Title: creB (Transcriptional regulatory protein CreB) in Escherichia coli

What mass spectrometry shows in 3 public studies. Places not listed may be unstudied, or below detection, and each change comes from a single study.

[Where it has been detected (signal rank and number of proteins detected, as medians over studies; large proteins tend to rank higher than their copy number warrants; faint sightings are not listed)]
- cultured cells; rank 1500 of 2200 (1 study)

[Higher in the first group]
- human serum vs RPMI medium, 2 h, in Escherichia coli clinical strain MS14384 cells: 4.5x (n=6)
- hfq deletion vs wild type, in Escherichia coli K-12 MG1655 cells grown in Gutnick minimal medium and nitrogen-starved for 24 h: 1.3x (n=3)